## Plasma acidic metabolites in current smokers versus never smokers in the COPDGene cohort

Plasma from active smokers in the COPDGene cohort was compared with plasma from never-smoking controls of similar age and sex. The cohort's smokers are aged 45 to 80 with at least ten pack-years of exposure, and many have COPD. Metabolites were measured by the negative-ion method of a commercial untargeted platform.

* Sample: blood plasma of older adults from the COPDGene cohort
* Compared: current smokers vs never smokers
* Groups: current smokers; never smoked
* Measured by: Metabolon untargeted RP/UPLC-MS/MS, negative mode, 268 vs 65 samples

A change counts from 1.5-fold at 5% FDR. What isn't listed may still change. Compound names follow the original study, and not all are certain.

Of 364 compounds tested, 9 were higher and 7 lower in “current smokers” than in “never smoked”.

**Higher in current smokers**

| compound | fold change | replicates agreeing |
| --- | --- | --- |
| 2,4-Dimethylphenol sulfate or 2,5-Dimethylphenol sulfate | 6.2× | 257/268 |
| 2-Naphthol sulfate | 4.4× | 251/268 |
| o-Cresol sulfate | 3.3× | 247/268 |
| 3-Methylcatechol sulfate | 2.4× | 225/268 |
| 3-Hydroxypyridine sulfate | 2.1× | 196/268 |
| 3-Ethylcatechol sulfate | 2.1× | 232/268 |
| 4-Vinylguaiacol sulfate | 1.7× | 201/268 |
| 4-Vinylphenol sulfate | 1.6× | 198/268 |
| 1-Methylxanthine | 1.5× | 199/268 |

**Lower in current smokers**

| compound | fold change | replicates agreeing |
| --- | --- | --- |
| Hydroxy-CMPF (tentative) | 2.2× | 198/268 |
| 3-Phenylpropanoic acid | 2× | 195/268 |
| Eugenol sulfate | 1.9× | 205/268 |
| Indolepropionic acid | 1.9× | 228/268 |
| Methyl glucopyranoside | 1.7× | 237/268 |
| 4-Hydroxycoumarin | 1.6× | 208/268 |
| 4-Allylphenol sulfate | 1.6× | 198/268 |

Most of the increased rows are sulfate conjugates of phenols, cresols, catechols and naphthol: compounds inhaled in tobacco smoke that the body detoxifies by sulfation. Higher 1-methylxanthine fits the known induction of the caffeine-metabolising enzyme CYP1A2 by smoking. Indolepropionic acid, made from tryptophan by gut bacteria, is lower; because many smokers here have COPD and the never smokers were healthy controls, disease may contribute to such differences.